== Rattus norvegicus Urb1 URB1 ribosome biogenesis homolog ==

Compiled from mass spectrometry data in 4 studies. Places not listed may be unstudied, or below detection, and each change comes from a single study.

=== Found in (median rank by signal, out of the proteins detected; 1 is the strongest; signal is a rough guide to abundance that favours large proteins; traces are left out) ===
spermatocytes; #1100 of 4300 (1 study)
heart primordium; #1800 of 7200 (1 study)
spermatids; #1700 of 4200 (1 study)
primitive heart tube; #2700 of 7100 (1 study)
RCS cells; #1900 of 3400 (1 study)
Sertoli cells; #2300 of 4400 (1 study)
INS-1E cells; #5000 of 10000 (1 study)

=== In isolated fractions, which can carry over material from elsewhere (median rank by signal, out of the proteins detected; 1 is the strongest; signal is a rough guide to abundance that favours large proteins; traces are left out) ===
INS-1E cells, nucleus; #1100 of 9300 (1 study)

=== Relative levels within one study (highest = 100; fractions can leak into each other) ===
fractions of INS-1E cells: nucleus 100, membranes 7, whole 7

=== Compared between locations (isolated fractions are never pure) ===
nucleus vs total lysate [Rattus norvegicus INS-1E cells]: 13× higher (n=3)